**Danio rerio Clavesin-2 (clvs2) [Q5SPP0]**

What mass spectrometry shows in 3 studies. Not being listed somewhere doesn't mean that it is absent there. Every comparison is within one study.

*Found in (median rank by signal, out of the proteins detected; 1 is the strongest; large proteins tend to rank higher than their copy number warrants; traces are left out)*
brain	no. 400 of 800 (1 study)
retina	no. 580 of 1300 (1 study)
embryo	no. 4900 of 7700 (1 study)